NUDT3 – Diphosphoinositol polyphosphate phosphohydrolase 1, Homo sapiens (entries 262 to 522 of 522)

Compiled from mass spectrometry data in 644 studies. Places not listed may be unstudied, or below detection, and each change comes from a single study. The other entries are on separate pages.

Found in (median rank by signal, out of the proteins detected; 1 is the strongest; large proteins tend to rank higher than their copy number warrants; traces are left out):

- HAP1 cells: no. 3100 of 7100 (8 studies, middle half 2300 to 3400)
- HCT116 cells: no. 3000 of 6700 (15 studies, middle half 2700 to 4100)
- breast: no. 2900 of 5900 (1 study)
- MUTZ-3 cells: no. 2400 of 4200 (1 study)
- synovial membrane: no. 3100 of 7000 (1 study)
- kidney organoids: no. 2200 of 3500 (1 study)
- hepatic progenitor cells: no. 2200 of 3400 (1 study)
- SK-MEL-239 cells: no. 2600 of 4700 (1 study)
- pleura: no. 2800 of 5500 (1 study)
- T47D cells: no. 2900 of 5800 (2 studies, 1600 to 4200)
- MIA PaCa-2 cells: no. 3000 of 6100 (8 studies, middle half 2200 to 3600)
- 293T cells (Homo sapiens with Severe acute respiratory syndrome coronavirus 2): no. 3300 of 7600 (1 study)
- LP-1 cells: no. 3400 of 8100 (1 study)
- exocrine pancreas: no. 2900 of 5800 (2 studies, 2800 to 3000)
- dermal fibroblasts: no. 2900 of 5800 (5 studies, 1900 to 4500)
- pluripotent stem cells: no. 2900 of 5600 (1 study)
- SK-HEP-1 cells: no. 2300 of 3600 (1 study)
- urinary bladder: no. 2600 of 4600 (1 study)
- EBC-1 cells: no. 3200 of 7100 (1 study)
- SNU-C5 cells: no. 3400 of 8000 (1 study)
- peripheral blood mononuclear cells: no. 3000 of 5900 (5 studies, 1500 to 4600)
- NT2-D1 cells: no. 2700 of 4800 (1 study)
- cardiac endothelial cells: no. 3600 of 8400 (1 study)
- kidney endothelial cells: no. 3600 of 8500 (1 study)
- T2 cells: no. 2700 of 4700 (1 study)
- ovarian carcinoma: no. 2600 of 4400 (1 study)
- testis: no. 2900 of 5700 (1 study)
- cardiac organoids: no. 2800 of 5200 (2 studies, 2000 to 3700)
- A673 cells: no. 3000 of 5900 (2 studies, 2700 to 3300)
- 293T cells: no. 3400 of 7600 (1 study)
- lung endothelial cells: no. 3600 of 8500 (1 study)
- OVCAR-8 cells: no. 3100 of 6300 (2 studies, 3100 to 3200)
- mammary xenograft tumor (Homo sapiens with Mus musculus): no. 3500 of 8100 (1 study)
- induced pluripotent stem cells: no. 3400 of 7800 (9 studies, middle half 2600 to 4000)
- BT-20 cells: no. 3500 of 8100 (1 study)
- blood outgrowth endothelial cells: no. 3600 of 8300 (1 study)
- mesenchymal stem cells: no. 3400 of 7500 (1 study)
- RKO cells: no. 3300 of 7000 (5 studies, 2400 to 5100)
- CD34+ bone marrow cells: no. 2500 of 4100 (1 study)
- IMR-90 cells: no. 3400 of 7500 (1 study)
- patient-derived tumoroids: no. 3200 of 6600 (1 study)
- iPSC-derived podocytes: no. 2300 of 3400 (1 study)
- JHOC-5 cells: no. 3300 of 6900 (2 studies, 1800 to 4900)
- MOLT-4 cells: no. 3000 of 5600 (2 studies, 2100 to 3900)
- SW1990 cells: no. 3400 of 7000 (1 study)
- embryonic stem cells: no. 3900 of 9000 (3 studies, 3100 to 6000)
- gingival fibroblasts (Homo sapiens with Human alphaherpesvirus 1): no. 2900 of 5200 (1 study)
- GSC456 glioblastoma stem cells: no. 3400 of 7000 (1 study)
- lung tumor: no. 3400 of 6800 (2 studies, 2800 to 4000)
- DKFZ-BT40 cells: no. 3100 of 5600 (1 study)
- retinal pigment epithelium: no. 3500 of 7100 (1 study)
- skull bone marrow: no. 2700 of 4300 (1 study)
- primary hepatocytes: no. 3100 of 5400 (2 studies, 2700 to 3400)
- A431 cells: no. 3300 of 6200 (2 studies, 2600 to 3900)
- A549-ACE2 cells (Homo sapiens with Severe acute respiratory syndrome-related coronavirus): no. 2900 of 4800 (1 study)
- peripheral blood leukemia cells: no. 3100 of 5600 (3 studies, 3000 to 3400)
- kidney tubules: no. 2900 of 5000 (1 study)
- lung: no. 4000 of 8800 (3 studies, 3200 to 4400)
- liver: no. 3000 of 4900 (8 studies, middle half 2600 to 3200)
- monocyte-derived mature dendritic cells (Homo sapiens with Human alphaherpesvirus 1): no. 2700 of 3900 (1 study)
- A549 cells: no. 3700 of 7400 (12 studies, middle half 3000 to 4500)
- peripheral blood AML blasts: no. 3200 of 5500 (1 study)
- HCT-15 cells: no. 3100 of 5400 (1 study)
- MEL202 R625G-DEG cells: no. 3800 of 7900 (1 study)
- AC16 cells (Homo sapiens with Severe acute respiratory syndrome coronavirus 2): no. 2800 of 4400 (1 study)
- breast tumor: no. 2900 of 4500 (4 studies, 1800 to 3000)
- cancer-associated fibroblasts: no. 3500 of 6700 (2 studies, 2700 to 4400)
- colorectal adenoma: no. 3100 of 5200 (2 studies, 2800 to 3400)
- granulosa cells: no. 3300 of 5700 (1 study)
- skin organoid epidermis: no. 3600 of 7100 (1 study)
- Merkel cell carcinoma xenograft tumor (Homo sapiens with Mus musculus): no. 4500 of 11000 (1 study)
- CD4+CCR6+ T cells: no. 3100 of 5000 (1 study)
- liver spheroids: no. 3400 of 5900 (1 study)
- WM239A cells: no. 3700 of 7200 (1 study)
- NALM-6 cells: no. 3900 of 8100 (1 study)
- MD55A3 cells: no. 3800 of 7700 (1 study)
- Huh7 cells (Homo sapiens with Severe acute respiratory syndrome coronavirus 2): no. 3800 of 7600 (1 study)
- RCC4 cells: no. 3500 of 6300 (1 study)
- pancreatic neuroendocrine neoplasm: no. 3700 of 7000 (1 study)
- Huh7 cells: no. 3900 of 7900 (6 studies, 2300 to 5000)
- T24 cells: no. 3300 of 5700 (3 studies, 1400 to 4200)
- pancreatic stroma: no. 3200 of 5300 (1 study)
- esophagus: no. 3400 of 6000 (1 study)
- SK-MEL-28 cells: no. 4600 of 11000 (1 study)
- 22Rv1 cells: no. 3700 of 6700 (3 studies, 2600 to 4100)
- U2OS cells: no. 3900 of 7500 (8 studies, middle half 3500 to 4300)
- MRC-5 cells: no. 3400 of 5900 (1 study)
- LM3 cells: no. 3300 of 5300 (1 study)
- dermal microvascular endothelial cells: no. 3600 of 6500 (1 study)
- Caco-2 cells (Homo sapiens with Severe acute respiratory syndrome coronavirus 2): no. 3900 of 7400 (1 study)
- HepAD38 cells: no. 3000 of 4400 (1 study)
- MRC-5 cells (Homo sapiens with Simian adenovirus Y25 with Severe acute respiratory syndrome coronavirus 2): no. 3500 of 5900 (1 study)
- HFFF2 cells: no. 3800 of 6700 (1 study)
- A549-ACE2 cells: no. 3400 of 5300 (2 studies, 2900 to 3800)
- DKFZ-BT66 cells: no. 3500 of 5700 (1 study)
- tumor: no. 3700 of 6200 (1 study)
- luminal progenitor cells: no. 3600 of 5800 (1 study)
- A375R cells: no. 3500 of 5600 (1 study)
- kidney cortex: no. 3700 of 6200 (1 study)
- SaOS-2 cells: no. 3900 of 7000 (1 study)
- Ewing sarcoma xenograft tumors (Homo sapiens with Mus musculus): no. 3500 of 5600 (1 study)
- Caco-2 cells: no. 3900 of 6800 (3 studies, 2700 to 4400)
- MCF7 and T47D cells: no. 4100 of 7400 (1 study)
- vertebra bone marrow: no. 3500 of 5400 (1 study)
- iPSC-derived endothelial cells: no. 3900 of 6700 (1 study)
- right atrium: no. 3400 of 5200 (1 study)
- LM2 cells: no. 4100 of 7400 (1 study)
- GAMG cells: no. 3900 of 6600 (1 study)
- Flp-In 293 cells: no. 4200 of 7700 (1 study)
- AMO-1 cells: no. 3500 of 5300 (1 study)
- A549 cells (Homo sapiens with Simian adenovirus Y25 with Severe acute respiratory syndrome coronavirus 2): no. 3900 of 6400 (1 study)
- A549-ACE2 cells (Homo sapiens with Severe acute respiratory syndrome coronavirus 2): no. 3500 of 5200 (3 studies, 3300 to 3500)
- PSN1 cells: no. 4600 of 8900 (1 study)
- MAST109 cells: no. 4600 of 8700 (1 study)
- exocrine pancreas parenchyma: no. 3800 of 5900 (1 study)
- A549-hACE2 cells (Homo sapiens with Severe acute respiratory syndrome coronavirus 2): no. 4100 of 6700 (1 study)
- KCNR cells: no. 4700 of 8700 (1 study)
- A549 cells (Homo sapiens with Influenza A virus): no. 4600 of 8600 (1 study)
- HFFF-TERT fibroblasts (Homo sapiens with Human betaherpesvirus 5): no. 4400 of 7800 (1 study)
- aortic smooth muscle cells: no. 3700 of 5300 (1 study)
- AsPC-1 cells: no. 4100 of 6700 (1 study)
- mesangial cells: no. 4200 of 6800 (1 study)
- kidney tubulointerstitium: no. 4200 of 6800 (1 study)
- Hep3B2.1-7 cells: no. 4100 of 6600 (1 study)
- jejunal enterocytes: no. 4000 of 6200 (1 study)
- A549-hACE2 cells: no. 4200 of 6700 (1 study)
- CD8+ CAR-T cells: no. 4100 of 6400 (1 study)
- thoracic aorta: no. 4200 of 6800 (1 study)
- Mast97 cells: no. 4900 of 8700 (1 study)
- HT-1080 cells: no. 4800 of 8200 (3 studies, 1900 to 5000)
- pancreas: no. 4200 of 6200 (1 study)
- HFFF2 cells (Homo sapiens with Human betaherpesvirus 5): no. 4400 of 6800 (1 study)
- LS180 cells: no. 5600 of 11000 (1 study)
- iPSC-derived astrocytes (Homo sapiens with JC polyomavirus): no. 4700 of 7600 (1 study)
- K029A cells: no. 4400 of 6600 (1 study)
- placenta barrier model: no. 4500 of 7000 (1 study)
- SNU-423 cells: no. 4400 of 6600 (1 study)
- OPM-2 cells: no. 4900 of 8100 (1 study)
- ARPE-19 cells: no. 4400 of 6600 (2 studies, 3300 to 5600)
- OV231 cells: no. 4700 of 7200 (1 study)
- colon organoids: no. 4900 of 7500 (1 study)
- MelJuSo cells: no. 4600 of 6700 (1 study)
- kidney tubular epithelial cells: no. 5500 of 9200 (1 study)
- KBM-7 cells: no. 5000 of 7500 (1 study)
- KYSE-270 cells: no. 5500 of 8300 (1 study)
- iPSC-derived retinal pigment epithelium: no. 5200 of 7600 (1 study)
- SW1463 cells: no. 5600 of 8600 (1 study)
- embryoid bodies: no. 6400 of 9500 (1 study)

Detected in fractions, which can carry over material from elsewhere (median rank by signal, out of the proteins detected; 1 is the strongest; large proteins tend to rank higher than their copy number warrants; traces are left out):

- aorta, heparin cation exchange peak: no. 260 of 1900 (1 study)
- iPSC-derived cardiomyocytes, culture medium: no. 450 of 1500 (1 study)
- fetal cortex cerebroids, cellular CHAPS-soluble fraction: no. 660 of 2700 (1 study)
- THP-1 cells, culture medium: no. 590 of 2000 (1 study)
- hippocampus, lysis buffer extract: no. 960 of 4300 (1 study)
- MDA-MB-231 cells, cytosol: no. 1000 of 4200 (1 study)
- angular gyrus, sarkosyl-insoluble fraction: no. 1000 of 4000 (1 study)
- cerebral cortex, synaptoneurosomes: no. 1300 of 5400 (1 study)
- HEK293F cells, cytoplasm: no. 1400 of 5700 (1 study)

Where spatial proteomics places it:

- cytosol: U2OS cells, Flp-In 293 cells, HEK293 cells, SGBS adipocytes, SGBS preadipocytes, iNeurons, CFBE41o- cells, A549 cells

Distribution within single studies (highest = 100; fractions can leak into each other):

- HCC1187 cells 100, HCC1569 cells 66, BT-549 cells 52, LCC2 cells 50, down to SK-BR-3 cells 38
- HCC2157 cells 100, SUM185PE cells 64, BT-549 cells 48, MDA-MB-468 cells 46, down to HCC1937 cells 41
- SH-4 cells 100, G-361 cells 64, A375 cells 57, SK-MEL-1 cells 50, down to SK-MEL-3 cells 39
- COR-L24 cells 100, TT cells 56, KYSE-270 cells 12, SU.86.86 cells 10
- striatum 100, subplate 89, spinal cord 58, medial ganglionic eminence 56, down to dorsal subventricular zone 48
- PLC/PRF/5 cells 100, HepG2 cells 82, Hep3B cells 70, HuH-1 cells 62, down to HuH-6 cells 5
- K562 cells 100, NCI-H2030 cells 86, Jurkat cells 76, NCI-H1975 cells 72, down to A431 cells 22
- PANC-1 cells 100, SW1990 cells 60, MIA PaCa-2 cells 47, AsPC-1 cells 36, down to Panc 10.05 cells 17
- PLC/PRF/5 cells 100, HepG2 cells 81, Hep3B cells 70, HuH-1 cells 62, down to Huh-6 cells 5
- NCI-H23 cells culture medium 100, NCI-H1975 cells culture medium 61, NCI-H1437 cells culture medium 44
- KURAMOCHI cells 100, OVSAHO cells 75, IGROV1 cells 72, A2780 cells 70, down to NIH:OVCAR-3 cells 45
- BT-549 cells 100, MDA-MB-231 cells 54, MCF10A cells 5
- fractions of MDA-MB-231 cells: motile vesicles 100, blebbisomes 98, large extracellular vesicles 95, small extracellular vesicles 38

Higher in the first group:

- 24 h after induction vs uninduced, both DMSO vehicle [chromatin fraction of human BLaER1 cells]: 3.3-fold (n=3)
- BT-549 triple-negative breast cancer cells vs non-tumorigenic MCF-10A cells [human BT-549 breast cancer cells vs human MCF-10A breast epithelial cells]: 16-fold (n=9)
- SARS-CoV-2 infection (24 h) vs mock [human Calu-3 cells]: 2.3-fold (n=3)
- subarachnoid hemorrhage vs control [cerebrospinal fluid from human patients]: 1.5-fold (n=4)
- cortical organoids (IDMA medium) vs undifferentiated iPSCs [10-week cortical organoids differentiated from human induced pluripotent stem cells vs human induced pluripotent stem cells (UCLiOO017-A-1 line)]: quantified only in IDMA organoid (n=3)
- cortical organoids (BrainPhys medium) vs undifferentiated iPSCs [10-week cortical organoids differentiated from human induced pluripotent stem cells vs human induced pluripotent stem cells (UCLiOO017-A-1 line)]: quantified only in BrainPhys organoid (n=3)
- 14 days of differentiation (PBS) vs undifferentiated [human neural stem cells differentiated in culture for 14 days vs human neural stem cells in culture]: 2.1-fold (n=3)
- TGFB1 (10 ng/mL, 48 h) vs untreated [human HCCLM3 hepatocellular carcinoma cells]: 1.8-fold (n=3)
- auxin-induced UPF1 depletion (24 h) vs DMSO [human HCT116 cells with auxin-inducible degron-tagged UPF1]: 1.8-fold (n=4)
- serum starvation (0.01% FBS, 1 day) vs complete medium [proliferative early-passage human IMR90 lung fibroblasts]: 1.5-fold (n=3)
- Ngn2-induced neurons (18 days) vs hiPSCs [human hiPSC-derived Ngn2-induced neurons vs human hiPSCs]: 4.5-fold (n=2)
- day 6 vs day 0 of neuronal differentiation [H9 human embryonic stem cells differentiating into induced neurons by NGN2 induction]: 1.3-fold (n=2)
- day 8 vs day 0 of neuronal differentiation [H9 human embryonic stem cells differentiating into induced neurons by NGN2 induction]: 2.3-fold (n=2)
- day 10 vs day 0 of neuronal differentiation [H9 human embryonic stem cells differentiating into induced neurons by NGN2 induction]: 3-fold (n=2)
- day 12 vs day 0 of neuronal differentiation [H9 human embryonic stem cells differentiating into induced neurons by NGN2 induction]: 2.7-fold (n=2); this study has 2 more such comparisons
- 9 days of differentiation vs undifferentiated iPSCs [human iPSC-derived NGN2-induced glial-free excitatory neurons (igNeurons) differentiated from iPSCs]: 4.7-fold (n=3)
- day 40 neurons vs undifferentiated iPSCs [human iPSC-derived NGN2-induced glial-free excitatory neurons (igNeurons) differentiated from iPSCs]: 8.2-fold (n=3)
- day 7 of neuronal induction vs undifferentiated iPSCs [human iPSC-derived cells carrying doxycycline-inducible NGN2, cultured feeder-free]: 3.1-fold (n=3)
- day 14 of neuronal induction vs undifferentiated iPSCs [human iPSC-derived cells carrying doxycycline-inducible NGN2, cultured feeder-free]: 4.1-fold (n=3)
- iPSC 201B7 vs parental dermal fibroblasts [human induced pluripotent stem cells 201B7 vs human dermal fibroblasts HDF1388 in culture]: 2-fold (n=3)
- day 3 of neuronal differentiation vs undifferentiated iPSCs [human KOLF2.1J iPSCs differentiated into neurons in culture]: 1.5-fold (n=5)
- day 7 of neuronal differentiation vs undifferentiated iPSCs [human KOLF2.1J iPSCs differentiated into neurons in culture]: 2.7-fold (n=5)
- day 10 of neuronal differentiation vs undifferentiated iPSCs [human KOLF2.1J iPSCs differentiated into neurons in culture]: 6.3-fold (n=5)
- day 14 of neuronal differentiation vs undifferentiated iPSCs [human KOLF2.1J iPSCs differentiated into neurons in culture]: 8.9-fold (n=5); this study has 2 more such comparisons
- day 34 vs day 22 of differentiation [kidney organoids differentiated from human induced pluripotent stem cells]: 2.4-fold (n=3)
- LNCaP prostate cancer cells vs benign RWPE-1 cells, both in MEM [human LNCaP prostate cancer cells vs human RWPE-1 benign prostate epithelial cells]: 1.6-fold (n=3)
- day 15 of differentiation vs day 0, wild type [human LUHMES cells differentiated towards neurons in culture]: 3-fold (n=3)
- tamoxifen-resistant (TAMR) vs parental, both serum-starved and unstimulated [human MCF7 breast cancer cells]: 1.7-fold (n=3)
- MDA-MB-231 triple-negative breast cancer cells vs non-tumorigenic MCF-10A cells [human MDA-MB-231 breast cancer cells vs human MCF-10A breast epithelial cells]: 8.5-fold (n=9)
- radioresistant vs parental (radiosensitive) [human MDA-MB-231 triple-negative breast cancer cells]: 1.8-fold (n=3)
- formalin-fixed paraffin-embedded vs fresh frozen preservation [WHO grade I meningioma tumour tissue from patients]: 1.7-fold (n=8)
- 100 nM crenolanib vs DMSO control [extracellular vesicles secreted by human MOLM-14 acute myeloid leukemia cells]: 1.3-fold (n=3)
- differentiation time point 10 vs time point 1 [human iPSC-derived patterned motor neurons]: 3.7-fold (n=2)
- SW620 vs SW480 cells [human SW620 colorectal adenocarcinoma cells vs human SW480 colorectal adenocarcinoma cells]: 1.4-fold (n=3)
- early-onset Alzheimer's disease vs age-matched cognitively unimpaired younger controls [post-mortem middle temporal lobe grey matter from human donors]: 2.2-fold (n=11)
- reconditioning with whole blood vs decellularized [tissue-engineered human veins]: 1.4-fold (n=15)

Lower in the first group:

- ITM2B knockdown vs control [migrasomes purified from human 786-O renal carcinoma cells]: 2.3-fold (n=3)
- CR-1-31-B (10 nM, 36 h) vs DMSO [human A375 melanoma cells]: 1.6-fold (n=4)
- BRAF-inhibitor-resistant A375R vs parental A375, both DMSO-treated [BRAF-inhibitor-resistant human A375R melanoma cells selected with PLX4032 vs human A375 melanoma cells]: 1.7-fold (n=4)
- influenza A virus infection (18 h) vs mock [human A549 cells]: 2.8-fold (n=3)
- osteogenic induction for 14 days vs growth medium (day 0), mock control cells [human ASC/TERT1 adipose-derived mesenchymal stem cells carrying an empty vector]: 2-fold (n=3)
- osteogenic induction for 14 days vs growth medium (day 0), control shRNA cells [human ASC/TERT1 adipose-derived mesenchymal stem cells carrying a control shRNA vector]: 2.6-fold (n=3)
- EBV infection (4 days) vs uninfected [primary B cells isolated from human peripheral blood and cultured]: 1.3-fold (n=3)
- EBV infection (28 days) vs uninfected [primary B cells isolated from human peripheral blood and cultured]: 1.5-fold (n=3)
- 96 h after BCR stimulation vs before stimulation [primary chronic lymphocytic leukemia B cells from peripheral blood of patients, cultured ex vivo]: 1.9-fold (n=6)
- embryoid body differentiation vs undifferentiated stem cells [embryoid bodies differentiated from human HS980 embryonic stem cells vs human HS980 embryonic stem cells]: 1.4-fold (n=3)
- neoplastic parenchyma vs histologically healthy acinar parenchyma [microdissected parenchymal regions of pancreas from pancreatic ductal adenocarcinoma patients]: 1.9-fold (n=9)
- Alzheimer's disease (Braak 4-6) vs non-demented controls (Braak 0-3) [frontal cortex tissue homogenates from human donors]: 1.5-fold (n=30)
- SMARCA4 knockdown vs control [human HDMB03 Group 3 medulloblastoma cells]: 1.6-fold (n=4)
- HCMV infection (72 h) vs mock, in wild-type cells [human HFF-1 foreskin fibroblasts]: 1.9-fold (n=4)
- induced hepatocytes vs iPSCs, both control [induced hepatocytes differentiated from human iPSCs in culture vs human induced pluripotent stem cells]: quantified only in iPSC control (n=5)
- day 1 vs day 0 of neuronal differentiation [H9 human embryonic stem cells differentiating into induced neurons by NGN2 induction]: 1.3-fold (n=2)
- day 2 vs day 0 of neuronal differentiation [H9 human embryonic stem cells differentiating into induced neurons by NGN2 induction]: 1.4-fold (n=2)
- passage 0 vs day 17 of differentiation [human induced pluripotent stem cells differentiated into keratinocytes in culture]: 1.5-fold (n=5)
- day 4 of differentiation vs day 0 iPSCs [human Ff-I01 iPSCs differentiated into hepatocyte-like cells in 2D culture]: 1.9-fold (n=2)
- day 7 of differentiation vs day 0 iPSCs [human Ff-I01 iPSCs differentiated into hepatocyte-like cells in 2D culture]: 2.8-fold (n=3)
- day 9 of differentiation vs day 0 iPSCs [human Ff-I01 iPSCs differentiated into hepatocyte-like cells in 2D culture]: 3.8-fold (n=3)
- day 11 of differentiation vs day 0 iPSCs [human Ff-I01 iPSCs differentiated into hepatocyte-like cells in 2D culture]: 3.7-fold (n=3); this study has 3 more such comparisons
- chronic BRAF-inhibitor resistant vs parental, both DMSO-treated [human K029A melanoma cells]: 1.8-fold (n=3)
- co-culture with neural progenitor cells vs spheroids alone [human MCF-7 breast cancer cells FACS-sorted from 3D spheroids]: 1.6-fold (n=4)
- PRLX-93936 (500 nM, 10 h) vs DMSO [human PANC-1 pancreatic cancer cells]: 1.5-fold (n=3)
- 500 nM brequinar (7 days) vs DMSO [human PaTu-8902 pancreatic cancer cells]: 1.4-fold (n=3)
- 10 µM TBBPS vs DMSO (8 days) [in vitro differentiated human SGBS adipocytes]: 1.5-fold (n=4)
- retinoic acid in 10% FBS for 6 days vs undifferentiated [human SH-SY5Y neuroblastoma cells]: 1.7-fold (n=3)
- retinoic acid then retinoic acid plus TPA in 10% FBS for 6 days vs undifferentiated [human SH-SY5Y neuroblastoma cells]: 1.8-fold (n=3)
- FB23-2 (8 µM, 24 h) vs DMSO [patient-derived SU-DIPGXIII diffuse midline glioma cells]: quantified only in DMSO control (n=3)
- prostratin vs untreated [human U1 promonocytic cells latently infected with HIV-1]: 1.3-fold (n=3)
- temozolomide for 6 days vs untreated [human U251 glioblastoma cells under continuous temozolomide treatment]: 2.4-fold (n=5)

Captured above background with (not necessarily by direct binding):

- TLR7 probe vs IgG control [streptavidin pull-downs of cell-surface proximity-labelled human MEL562 melanoma cells]: quantified only in TLR7 probe (n=3)

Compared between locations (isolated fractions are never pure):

- heparin cation exchange peak vs protein extract [guanidine-HCl extracts of thoracic aortic aneurysm tissue from patients]: 28-fold higher (n=4)
- density fraction 7 (mitochondria-enriched EVs) vs fraction 4 (endo-lysosomal-enriched EVs) [extracellular vesicles isolated by density gradient from postmortem brain tissue of individuals with Alzheimer's disease]: 2.1-fold lower (n=8)
- density fraction 8 vs fraction 1 [extracellular vesicles isolated by density gradient from postmortem brain tissue of individuals with Alzheimer's disease]: 1.8-fold lower (n=5)
- immune-enriched vs tumor-enriched cellular neighborhood [archival FFPE triple-negative breast cancer tissue, laser-microdissected cellular neighborhoods]: 2.2-fold higher (n=4)
- nucleus vs cytosol, resting cells [Homo sapiens CD4+ T cells]: 5.5-fold lower (n=3)
- membrane/organelle fraction vs cytosol, resting cells [Homo sapiens CD4+ T cells]: 3.7-fold lower (n=3)
- isolated cerebral vessels vs bulk cortical tissue [cortical brain tissue of healthy adult humans]: 9.4-fold lower (n=4)
- cortical plate vs ventricular zone [microdissected layers of human developing neocortex]: 2.1-fold higher (n=4, technical repeats)
- nuclear fraction vs cytoplasmic fraction [Homo sapiens HEK293F cells]: 3.1-fold lower (n=4)
- microsomes vs cell lysate [human HEK293T cells expressing cleavable epitope-tagged REEP5]: 1.5-fold lower (n=3)
- HepG2 cells vs PH5CH hepatocytes [Homo sapiens]: 1.9-fold higher (n=3)
- neurites vs somata, wild-type ZNF804A [Homo sapiens iPSC-derived cortical neurons]: 2.3-fold higher (n=5)
- KURAMOCHI vs NIHOVCAR3 cells [Homo sapiens]: 2.2-fold higher (n=6)
- KURAMOCHI vs CAOV3 cells [Homo sapiens]: 1.9-fold higher (n=6)
- MoVes vs small EVs [extracellular vesicles from human MDA-MB-231 breast cancer cells]: 2.5-fold higher (n=3)
- hSYN1::dTomato+ neurons vs SOX2::EGFP+ progenitors at day 40 [Homo sapiens]: 1.7-fold higher (n=3)
- hSYN1::dTomato+ neurons vs SOX2::EGFP+ progenitors at day 60 [Homo sapiens]: 1.8-fold higher (n=3)
- hSYN1::dTomato+ neurons vs SOX2::EGFP+ progenitors at day 90 [Homo sapiens]: 1.6-fold higher (n=3)
- hSYN1::dTomato+ neurons vs SOX2::EGFP+ progenitors at day 120 [Homo sapiens]: 1.6-fold higher (n=3)
- islets vs exocrine tissue, non-pregnant [Homo sapiens]: 1.7-fold higher (n=6)

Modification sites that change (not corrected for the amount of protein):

- K18 acetylation (O95989): HDAC3 knockout with catalytically inactive HDAC3 vs wild type [human HAP1 cells]: 2-fold lower (n=3)